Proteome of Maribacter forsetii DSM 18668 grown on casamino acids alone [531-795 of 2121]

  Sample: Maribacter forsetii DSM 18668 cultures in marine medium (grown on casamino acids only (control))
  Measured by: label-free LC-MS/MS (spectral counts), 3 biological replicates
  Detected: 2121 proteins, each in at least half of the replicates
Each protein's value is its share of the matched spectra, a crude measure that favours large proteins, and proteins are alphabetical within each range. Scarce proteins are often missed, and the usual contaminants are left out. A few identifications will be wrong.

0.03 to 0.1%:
{"id": "WP_027064820.1", "description": "30S ribosomal protein S17"}
{"id": "WP_027065813.1", "description": "integration host factor subunit beta"}
{"id": "WP_036150519.1", "description": "enoyl-CoA hydratase/isomerase family protein"}
{"id": "WP_036150575.1", "description": "hypothetical protein"}
{"id": "WP_036150584.1", "description": "aspartate-semialdehyde dehydrogenase"}
{"id": "WP_036150801.1", "description": "MBL fold metallo-hydrolase"}
{"id": "WP_036150814.1", "description": "peptidase S10"}
{"id": "WP_036150834.1", "description": "head GIN domain-containing protein"}
{"id": "WP_036150847.1", "description": "tRNA uridine-5-carboxymethylaminomethyl(34) synthesis enzyme MnmG"}
{"id": "WP_036150873.1", "description": "SPFH domain-containing protein"}
{"id": "WP_036150881.1", "description": "type IX secretion system membrane protein PorP/SprF"}
{"id": "WP_036150892.1", "description": "DUF4837 family protein"}
{"id": "WP_036150951.1", "description": "SDR family oxidoreductase"}
{"id": "WP_036150961.1", "description": "DUF4254 domain-containing protein"}
{"id": "WP_036150966.1", "description": "arsenosugar biosynthesis radical SAM protein ArsS"}
{"id": "WP_036150995.1", "description": "hypothetical protein"}
{"id": "WP_036151038.1", "description": "aldo/keto reductase"}
{"id": "WP_036151051.1", "description": "tryptophan--tRNA ligase"}
{"id": "WP_036151066.1", "description": "rhodanese-related sulfurtransferase"}
{"id": "WP_036151105.1", "description": "M20/M25/M40 family metallo-hydrolase"}
{"id": "WP_036151136.1", "description": ""}
{"id": "WP_036151189.1", "description": "uroporphyrinogen decarboxylase"}
{"id": "WP_036151193.1", "description": "hydroxymethylbilane synthase"}
{"id": "WP_036151281.1", "description": "deoxyguanosinetriphosphate triphosphohydrolase"}
{"id": "WP_036151283.1", "description": "DUF3078 domain-containing protein"}
{"id": "WP_036151317.1", "description": "RagB/SusD family nutrient uptake outer membrane protein"}
{"id": "WP_036151350.1", "description": "acetyl-CoA carboxylase biotin carboxylase subunit"}
{"id": "WP_036151353.1", "description": "acyl-CoA carboxylase subunit beta"}
{"id": "WP_036151406.1", "description": "deoxyhypusine synthase family protein"}
{"id": "WP_036151413.1", "description": "30S ribosomal protein S6--L-glutamate ligase"}
{"id": "WP_036151418.1", "description": "hypothetical protein"}
{"id": "WP_036151479.1", "description": "DUF1501 domain-containing protein"}
{"id": "WP_036151486.1", "description": "aspartate kinase"}
{"id": "WP_036151490.1", "description": "TlpA disulfide reductase family protein"}
{"id": "WP_036151515.1", "description": "TerB family tellurite resistance protein"}
{"id": "WP_036151518.1", "description": "class 1 fructose-bisphosphatase"}
{"id": "WP_036151541.1", "description": "2-hydroxyacid dehydrogenase"}
{"id": "WP_036151598.1", "description": "GDP-L-fucose synthase"}
{"id": "WP_036151691.1", "description": "Gfo/Idh/MocA family oxidoreductase"}
{"id": "WP_036151711.1", "description": "imidazolonepropionase"}
{"id": "WP_036151787.1", "description": "DegT/DnrJ/EryC1/StrS family aminotransferase"}
{"id": "WP_036151827.1", "description": "ribosome recycling factor"}
{"id": "WP_036151872.1", "description": "DUF2723 domain-containing protein"}
{"id": "WP_036151881.1", "description": "DUF3341 domain-containing protein"}
{"id": "WP_036151892.1", "description": "DUF2807 domain-containing protein"}
{"id": "WP_036151893.1", "description": "acyl-CoA dehydrogenase"}
{"id": "WP_036151894.1", "description": "Holliday junction branch migration DNA helicase RuvB"}
{"id": "WP_036151915.1", "description": "energy transducer TonB"}
{"id": "WP_036151924.1", "description": "cytochrome c oxidase subunit 3"}
{"id": "WP_036151951.1", "description": "TolC family protein"}
{"id": "WP_036151985.1", "description": "signal peptide peptidase SppA"}
{"id": "WP_036152008.1", "description": "CBS domain-containing protein"}
{"id": "WP_036152017.1", "description": "OmpH family outer membrane protein"}
{"id": "WP_036152046.1", "description": "5-(carboxyamino)imidazole ribonucleotide synthase"}
{"id": "WP_036152048.1", "description": ""}
{"id": "WP_036152065.1", "description": "hypothetical protein"}
{"id": "WP_036152088.1", "description": "SDR family oxidoreductase"}
{"id": "WP_036152094.1", "description": "Mur ligase family protein"}
{"id": "WP_036152120.1", "description": "23S rRNA (guanosine(2251)-2'-O)-methyltransferase RlmB"}
{"id": "WP_036152127.1", "description": "30S ribosomal protein S12"}
{"id": "WP_036152152.1", "description": "30S ribosomal protein S14"}
{"id": "WP_036152157.1", "description": "50S ribosomal protein L18"}
{"id": "WP_036152251.1", "description": "aldose epimerase"}
{"id": "WP_036152367.1", "description": "NAD(P)-dependent oxidoreductase"}
{"id": "WP_036152402.1", "description": "hypothetical protein"}
{"id": "WP_036152403.1", "description": "ROK family protein"}
{"id": "WP_036152473.1", "description": "glucosidase"}
{"id": "WP_036152476.1", "description": "ATP-binding cassette domain-containing protein"}
{"id": "WP_036152502.1", "description": "NYN domain-containing protein"}
{"id": "WP_036152512.1", "description": "DUF2911 domain-containing protein"}
{"id": "WP_036152561.1", "description": "30S ribosomal protein S20"}
{"id": "WP_036152739.1", "description": "AIR synthase-related protein"}
{"id": "WP_036152748.1", "description": "orotidine-5'-phosphate decarboxylase"}
{"id": "WP_036152794.1", "description": "molecular chaperone DnaJ"}
{"id": "WP_036152830.1", "description": "PUR family DNA/RNA-binding protein"}
{"id": "WP_036152836.1", "description": "transcription antitermination factor NusB"}
{"id": "WP_036152846.1", "description": "peptidase T"}
{"id": "WP_036152863.1", "description": "imelysin family protein"}
{"id": "WP_036152868.1", "description": "TonB-dependent receptor"}
{"id": "WP_036152879.1", "description": "diaminopimelate decarboxylase"}
{"id": "WP_036152929.1", "description": "HD domain-containing protein"}
{"id": "WP_036152943.1", "description": "2,3,4,5-tetrahydropyridine-2,6-dicarboxylate N-succinyltransferase"}
{"id": "WP_036152951.1", "description": "family 20 glycosylhydrolase"}
{"id": "WP_036152953.1", "description": "alpha/beta hydrolase"}
{"id": "WP_036153044.1", "description": "ABC-F family ATP-binding cassette domain-containing protein"}
{"id": "WP_036153061.1", "description": "LPS export ABC transporter ATP-binding protein"}
{"id": "WP_036153123.1", "description": "FIST C-terminal domain-containing protein"}
{"id": "WP_036153126.1", "description": "HAMP domain-containing sensor histidine kinase"}
{"id": "WP_036153130.1", "description": "LytTR family DNA-binding domain-containing protein"}
{"id": "WP_036153131.1", "description": "response regulator"}
{"id": "WP_036153239.1", "description": "sigma-54 dependent transcriptional regulator"}
{"id": "WP_036153278.1", "description": "hypothetical protein"}
{"id": "WP_036153401.1", "description": "amidohydrolase family protein"}
{"id": "WP_036153428.1", "description": "DNA mismatch repair endonuclease MutL"}
{"id": "WP_036153444.1", "description": "4-hydroxy-tetrahydrodipicolinate reductase"}
{"id": "WP_036153452.1", "description": "AAA family ATPase"}
{"id": "WP_036153491.1", "description": "6-phosphofructokinase"}
{"id": "WP_036153502.1", "description": "N-acetylmuramoyl-L-alanine amidase"}
{"id": "WP_036153505.1", "description": "MlaD family protein"}
{"id": "WP_036153530.1", "description": "HAD hydrolase-like protein"}
{"id": "WP_036153538.1", "description": "glycosyltransferase family 4 protein"}
{"id": "WP_036153552.1", "description": "DegT/DnrJ/EryC1/StrS family aminotransferase"}
{"id": "WP_036153554.1", "description": "nucleoside-diphosphate sugar epimerase/dehydratase"}
{"id": "WP_036153573.1", "description": "SusC/RagA family TonB-linked outer membrane protein"}
{"id": "WP_036153593.1", "description": "tRNA uridine-5-carboxymethylaminomethyl(34) synthesis GTPase MnmE"}
{"id": "WP_036153657.1", "description": "M24 family metallopeptidase"}
{"id": "WP_036153791.1", "description": "aminotransferase class III-fold pyridoxal phosphate-dependent enzyme"}
{"id": "WP_036153814.1", "description": "hypothetical protein"}
{"id": "WP_036153827.1", "description": "DegT/DnrJ/EryC1/StrS family aminotransferase"}
{"id": "WP_036153838.1", "description": "thiol peroxidase"}
{"id": "WP_036153874.1", "description": "DUF262 domain-containing protein"}
{"id": "WP_036153906.1", "description": "acetolactate synthase small subunit"}
{"id": "WP_036153925.1", "description": "3-isopropylmalate dehydratase small subunit"}
{"id": "WP_036153964.1", "description": "excinuclease ABC subunit UvrA"}
{"id": "WP_036153967.1", "description": "response regulator"}
{"id": "WP_036153973.1", "description": "mannitol dehydrogenase family protein"}
{"id": "WP_036154087.1", "description": "DUF4290 domain-containing protein"}
{"id": "WP_036154093.1", "description": "amidohydrolase"}
{"id": "WP_036154118.1", "description": "cytochrome c biogenesis protein CcsA"}
{"id": "WP_036154122.1", "description": "PLP-dependent aspartate aminotransferase family protein"}
{"id": "WP_036154123.1", "description": "bacillithiol biosynthesis deacetylase BshB1"}
{"id": "WP_036154170.1", "description": "DNA gyrase/topoisomerase IV subunit A"}
{"id": "WP_036154183.1", "description": "3-dehydroquinate synthase"}
{"id": "WP_036154185.1", "description": "proline dehydrogenase family protein"}
{"id": "WP_036154187.1", "description": "alanine dehydrogenase"}
{"id": "WP_036154192.1", "description": "PglZ domain-containing protein"}
{"id": "WP_036154197.1", "description": "UDP-3-O-(3-hydroxymyristoyl)glucosamine N-acyltransferase"}
{"id": "WP_036154209.1", "description": "3-oxoacyl-[acyl-carrier-protein] reductase"}
{"id": "WP_036154215.1", "description": "ATP phosphoribosyltransferase"}
{"id": "WP_036154224.1", "description": "bifunctional histidinol-phosphatase/imidazoleglycerol-phosphate dehydratase HisB"}
{"id": "WP_036154285.1", "description": "dipeptidase"}
{"id": "WP_036154340.1", "description": "polysaccharide lyase family 7 protein"}
{"id": "WP_036154365.1", "description": "serine hydrolase"}
{"id": "WP_036154376.1", "description": "M14 family metallopeptidase"}
{"id": "WP_036154400.1", "description": "DEAD/DEAH box helicase family protein"}
{"id": "WP_036154407.1", "description": "alkene reductase"}
{"id": "WP_036154416.1", "description": "helix-turn-helix transcriptional regulator"}
{"id": "WP_036154440.1", "description": "hypothetical protein"}
{"id": "WP_036154725.1", "description": "ribosome-associated translation inhibitor RaiA"}
{"id": "WP_036154757.1", "description": "nucleoside phosphorylase"}
{"id": "WP_036154760.1", "description": "substrate-binding domain-containing protein"}
{"id": "WP_036154762.1", "description": "DNA mismatch repair protein MutS"}
{"id": "WP_036154766.1", "description": "chorismate synthase"}
{"id": "WP_036154808.1", "description": "3-methyl-2-oxobutanoate hydroxymethyltransferase"}
{"id": "WP_036154838.1", "description": "glutaminyl-peptide cyclotransferase"}
{"id": "WP_036154846.1", "description": "response regulator transcription factor"}
{"id": "WP_036154858.1", "description": "TetR/AcrR family transcriptional regulator"}
{"id": "WP_036154868.1", "description": "3-hydroxybutyryl-CoA dehydrogenase"}
{"id": "WP_036154888.1", "description": "DNA repair protein RecN"}
{"id": "WP_036155041.1", "description": "S41 family peptidase"}
{"id": "WP_036155085.1", "description": "GlmU family protein"}
{"id": "WP_036155134.1", "description": "M1 family metallopeptidase"}
{"id": "WP_036155177.1", "description": "S41 family peptidase"}
{"id": "WP_036155183.1", "description": "DUF2490 domain-containing protein"}
{"id": "WP_036155197.1", "description": "anti-sigma factor"}
{"id": "WP_036155399.1", "description": "universal stress protein"}
{"id": "WP_036155401.1", "description": "oxygen-independent coproporphyrinogen III oxidase"}
{"id": "WP_036155494.1", "description": "AAA family ATPase"}
{"id": "WP_036155519.1", "description": "xylose isomerase"}
{"id": "WP_036155648.1", "description": "3-oxoacyl-ACP reductase FabG"}
{"id": "WP_036155666.1", "description": "bifunctional ADP-dependent NAD(P)H-hydrate dehydratase/NAD(P)H-hydrate epimerase"}
{"id": "WP_036155689.1", "description": "HAD family hydrolase"}
{"id": "WP_036155707.1", "description": "DNA polymerase III subunit gamma/tau"}
{"id": "WP_036155728.1", "description": "aspartate carbamoyltransferase catalytic subunit"}
{"id": "WP_036155747.1", "description": "M48 family metallopeptidase"}
{"id": "WP_036155749.1", "description": "glycoside hydrolase family 31 protein"}
{"id": "WP_036155817.1", "description": "membrane protein insertase YidC"}
{"id": "WP_036155832.1", "description": "SIMPL domain-containing protein"}
{"id": "WP_036155838.1", "description": "bacillithiol biosynthesis cysteine-adding enzyme BshC"}
{"id": "WP_036155854.1", "description": "amidase family protein"}
{"id": "WP_036155860.1", "description": "50S ribosomal protein L28"}
{"id": "WP_036155863.1", "description": "competence/damage-inducible protein A"}
{"id": "WP_036155870.1", "description": "carboxypeptidase-like regulatory domain-containing protein"}
{"id": "WP_036155926.1", "description": "type IX secretion system membrane protein PorP/SprF"}
{"id": "WP_036155968.1", "description": "NAD(P)H-dependent oxidoreductase"}
{"id": "WP_036155973.1", "description": "aminodeoxychorismate/anthranilate synthase component II"}
{"id": "WP_036155979.1", "description": "tryptophan synthase subunit beta"}
{"id": "WP_036155990.1", "description": "peroxide stress protein YaaA"}
{"id": "WP_036156001.1", "description": "M14 family metallopeptidase"}
{"id": "WP_036156003.1", "description": "orotate phosphoribosyltransferase"}
{"id": "WP_036156013.1", "description": "LUD domain-containing protein"}
{"id": "WP_036156053.1", "description": "NAD(P)/FAD-dependent oxidoreductase"}
{"id": "WP_036156117.1", "description": "type I methionyl aminopeptidase"}
{"id": "WP_036156150.1", "description": "Trk system potassium transporter TrkA"}
{"id": "WP_036156151.1", "description": "bifunctional demethylmenaquinone methyltransferase/2-methoxy-6-polyprenyl-1,4-benzoquinol methylase UbiE"}
{"id": "WP_036156156.1", "description": "30S ribosomal protein S15"}
{"id": "WP_036156179.1", "description": "UDP-N-acetylmuramate--L-alanine ligase"}
{"id": "WP_036156189.1", "description": "UDP-N-acetylmuramoyl-L-alanyl-D-glutamate--2,6-diaminopimelate ligase"}
{"id": "WP_036156195.1", "description": "alpha/beta hydrolase"}
{"id": "WP_036156201.1", "description": "toll/interleukin-1 receptor domain-containing protein"}
{"id": "WP_036156232.1", "description": "response regulator transcription factor"}
{"id": "WP_036156249.1", "description": "3-phosphoshikimate 1-carboxyvinyltransferase"}
{"id": "WP_036156296.1", "description": "aminotransferase class I/II-fold pyridoxal phosphate-dependent enzyme"}
{"id": "WP_036156303.1", "description": "O-acetylhomoserine aminocarboxypropyltransferase/cysteine synthase"}
{"id": "WP_036156310.1", "description": "CocE/NonD family hydrolase"}
{"id": "WP_036156321.1", "description": "DUF2183 domain-containing protein"}
{"id": "WP_036156325.1", "description": "sodium-translocating pyrophosphatase"}
{"id": "WP_036156330.1", "description": "DUF5686 family protein"}
{"id": "WP_036156343.1", "description": "thymidylate synthase"}
{"id": "WP_036156366.1", "description": "DUF389 domain-containing protein"}
{"id": "WP_036156382.1", "description": "UDP-N-acetylmuramoyl-tripeptide--D-alanyl-D-alanine ligase"}
{"id": "WP_036156478.1", "description": "ribosome biogenesis GTPase Der"}
{"id": "WP_036156513.1", "description": "TerD family protein"}
{"id": "WP_036156542.1", "description": "DNA sulfur modification protein DndB"}
{"id": "WP_036156644.1", "description": "bifunctional 4-hydroxy-2-oxoglutarate aldolase/2-dehydro-3-deoxy-phosphogluconate aldolase"}
{"id": "WP_036156665.1", "description": "homogentisate 1,2-dioxygenase"}
{"id": "WP_036156775.1", "description": "LptE family protein"}
{"id": "WP_036156781.1", "description": "co-chaperone GroES"}
{"id": "WP_036156826.1", "description": "GYDIA family GHMP kinase"}
{"id": "WP_036156834.1", "description": "membrane protein"}
{"id": "WP_036156837.1", "description": "purine-nucleoside phosphorylase"}
{"id": "WP_036156930.1", "description": "glycoside hydrolase family 65 protein"}
{"id": "WP_036156932.1", "description": "beta-phosphoglucomutase"}
{"id": "WP_036156942.1", "description": "vanadium-dependent haloperoxidase"}
{"id": "WP_036156983.1", "description": "amidase"}
{"id": "WP_036157023.1", "description": "TonB-dependent receptor"}
{"id": "WP_036157039.1", "description": "tyrosine--tRNA ligase"}
{"id": "WP_036157211.1", "description": "lipase"}
{"id": "WP_036157245.1", "description": "Ig-like domain-containing protein"}
{"id": "WP_036157281.1", "description": "TraR/DksA C4-type zinc finger protein"}
{"id": "WP_036157331.1", "description": "glycerol-3-phosphate dehydrogenase/oxidase"}
{"id": "WP_036157358.1", "description": "OmpA family protein"}
{"id": "WP_036157361.1", "description": "hypothetical protein"}
{"id": "WP_036157374.1", "description": "carbohydrate kinase"}
{"id": "WP_036157384.1", "description": "SDR family NAD(P)-dependent oxidoreductase"}
{"id": "WP_036157418.1", "description": "carbonic anhydrase family protein"}
{"id": "WP_036157424.1", "description": "phenylalanine--tRNA ligase subunit alpha"}
{"id": "WP_036157480.1", "description": "PfkB family carbohydrate kinase"}
{"id": "WP_036157490.1", "description": "UvrD-helicase domain-containing protein"}
{"id": "WP_036157593.1", "description": "DUF1080 domain-containing protein"}
{"id": "WP_036157640.1", "description": "Tex family protein"}
{"id": "WP_036157750.1", "description": "DNA mismatch repair protein MutS"}
{"id": "WP_036157965.1", "description": "Gfo/Idh/MocA family oxidoreductase"}
{"id": "WP_036158183.1", "description": "1,4-dihydroxy-2-naphthoyl-CoA synthase"}
{"id": "WP_036158293.1", "description": "trypsin-like peptidase domain-containing protein"}
{"id": "WP_036158516.1", "description": "(d)CMP kinase"}
{"id": "WP_036158523.1", "description": "hypothetical protein"}
{"id": "WP_036158574.1", "description": "DUF1573 domain-containing protein"}
{"id": "WP_036158610.1", "description": "gliding motility lipoprotein GldB"}
{"id": "WP_036158761.1", "description": "VCBS repeat-containing protein"}
{"id": "WP_036158767.1", "description": "Mrp/NBP35 family ATP-binding protein"}
{"id": "WP_051941667.1", "description": "Do family serine endopeptidase"}
{"id": "WP_051941705.1", "description": "hypothetical protein"}
{"id": "WP_051941707.1", "description": "hypothetical protein"}
{"id": "WP_051941747.1", "description": "VCBS repeat-containing protein"}
{"id": "WP_051941758.1", "description": "transporter"}
{"id": "WP_051941808.1", "description": "TonB-dependent receptor"}
{"id": "WP_051941897.1", "description": "RagB/SusD family nutrient uptake outer membrane protein"}
{"id": "WP_051941905.1", "description": "hypothetical protein"}
{"id": "WP_051941918.1", "description": "TonB-dependent receptor"}
{"id": "WP_051941921.1", "description": "BatD family protein"}
{"id": "WP_084684602.1", "description": "carboxypeptidase-like regulatory domain-containing protein"}
{"id": "WP_084684641.1", "description": "ATP-binding protein"}
{"id": "WP_084684702.1", "description": "TatD family hydrolase"}
{"id": "WP_084684715.1", "description": "methionine synthase"}
{"id": "WP_157486406.1", "description": "OmpA family protein"}
{"id": "WP_157486418.1", "description": "GMC family oxidoreductase"}
{"id": "WP_157486494.1", "description": "hypothetical protein"}
{"id": "WP_157486499.1", "description": "hypothetical protein"}
{"id": "WP_157486596.1", "description": "hypothetical protein"}
{"id": "WP_209435213.1", "description": "3-deoxy-manno-octulosonate cytidylyltransferase"}
{"id": "WP_245233015.1", "description": "translocation/assembly module TamB domain-containing protein"}
{"id": "WP_245233053.1", "description": "division/cell wall cluster transcriptional repressor MraZ"}
{"id": "WP_245233074.1", "description": "peptidylprolyl isomerase"}
{"id": "WP_245233077.1", "description": "putative LPS assembly protein LptD"}